# ELAC1 Zinc phosphodiesterase ELAC protein 1, Homo sapiens [Q9H777]

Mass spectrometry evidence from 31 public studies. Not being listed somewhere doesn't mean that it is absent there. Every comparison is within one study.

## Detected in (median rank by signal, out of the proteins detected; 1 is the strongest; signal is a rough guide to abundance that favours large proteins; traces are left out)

• iPSC-derived macrophages; no. 3000 of 9100 (1 study)
• mesenchymal stem cells; no. 2900 of 6300 (1 study)
• cancer cell lines; no. 3200 of 7300 (1 study)
• AML cells; no. 3500 of 6600 (1 study)
• cerebral organoids; no. 3800 of 6500 (2 studies, 3200 to 4300)
• HMy2.C1R cells; no. 4700 of 7700 (1 study)
• NCI-H660 cells; no. 5200 of 9500 (1 study)
• Ishikawa cells; no. 4500 of 6800 (1 study)
• medulloblastoma; no. 5000 of 8200 (1 study)
• medulloblastoma tumor; no. 5000 of 8300 (1 study)
• urothelial cells (Homo sapiens with BK polyomavirus); no. 4900 of 7500 (1 study)
• urothelial cells; no. 4900 of 7500 (1 study)
• trophectoderm-like cells; no. 5400 of 8600 (1 study)
• GSC456 glioblastoma stem cells; no. 4800 of 7000 (1 study)
• IMR-90 cells; no. 5200 of 7500 (1 study)
• SH-SY5Y cells; no. 5700 of 8700 (3 studies, 5700 to 6300)
• MAST109 cells; no. 5800 of 8700 (1 study)
• Mast97 cells; no. 5900 of 8700 (1 study)
• lymphoma cell lines; no. 6200 of 9100 (1 study)
• LS180 cells; no. 7200 of 11000 (1 study)
• MDA-MB-468 cells; no. 7300 of 11000 (1 study)

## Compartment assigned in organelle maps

• cytosol; NCI-H1975 cells
• cytosol, including cytoskeleton; MCF7 cells

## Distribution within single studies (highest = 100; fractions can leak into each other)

• HCC1187 cells 100, HCC1569 cells 58, BT-549 cells 56, HCC70 cells 54, down to LCC2 cells 38
• MHH-CALL-2 cells 100, NALM-16 cells 93, MN-60 cells 77, TALL-104 cells 72, down to Jurkat cells 28

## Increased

• human neural stem cells differentiated in culture for 14 days vs human neural stem cells in culture; 14 days of differentiation (PBS) vs undifferentiated: quantified only in PBS (n=3)
• human HEK cells with inducible His-tagged SPG7; doxycycline-induced SPG7 E409Q vs uninduced (DMSO): 1.9x (n=5)
• proliferative early-passage human IMR90 lung fibroblasts; serum starvation (0.01% FBS, 1 day) vs complete medium: 1.5x (n=3)
• H9 human embryonic stem cells differentiating into induced neurons by NGN2 induction; day 1 vs day 0 of neuronal differentiation: 1.6x (n=2)
• H9 human embryonic stem cells differentiating into induced neurons by NGN2 induction; day 2 vs day 0 of neuronal differentiation: 2.1x (n=2)
• H9 human embryonic stem cells differentiating into induced neurons by NGN2 induction; day 4 vs day 0 of neuronal differentiation: 2.4x (n=2)
• H9 human embryonic stem cells differentiating into induced neurons by NGN2 induction; day 6 vs day 0 of neuronal differentiation: 2.5x (n=2); this study has 3 more such comparisons
• human induced pluripotent stem cells differentiated into keratinocytes in culture; day 17 of differentiation vs day 0: 1.7x (n=5)
• human KOLF2.1J iPSCs differentiated into neurons in culture; day 3 of neuronal differentiation vs undifferentiated iPSCs: 1.8x (n=5)
• human KOLF2.1J iPSCs differentiated into neurons in culture; day 7 of neuronal differentiation vs undifferentiated iPSCs: 1.6x (n=5)
• human KOLF2.1J iPSCs differentiated into neurons in culture; day 10 of neuronal differentiation vs undifferentiated iPSCs: 2.2x (n=5)
• human KOLF2.1J iPSCs differentiated into neurons in culture; day 14 of neuronal differentiation vs undifferentiated iPSCs: 2.5x (n=5); this study has 2 more such comparisons
• human NCI-H1944 lung adenocarcinoma cells; IFN-γ (48 h) vs no IFN-γ, both with PTP4A1 siRNA: 1.3x (n=3)
• human OCI-Ly18 diffuse large B cell lymphoma cells; DOT1L inhibitor plus EZH2 inhibitor vs DMSO: 1.8x (n=4)
• human ReNcell neural stem cells differentiated into neurons; day 3 vs day 0 of neuronal induction, 2D culture: 1.7x (n=2)
• human ReNcell neural stem cells differentiated into neurons; day 18 vs day 0 of neuronal induction, 2D culture: 1.8x (n=2)
• human SU-DHL-6 diffuse large B cell lymphoma cells; DOT1L inhibitor plus EZH2 inhibitor vs DMSO: 1.6x (n=4)
• human naive pluripotent stem cells differentiated in 2D culture toward trophectoderm; 2% DMSO vs N2B27 medium without DMSO: 1.8x

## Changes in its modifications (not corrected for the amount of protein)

• S146 phosphorylation (Q9H777): human pluripotent stem cells differentiating into cerebral organoids; 8 days vs 0 min of differentiation: 1.4x higher (n=4)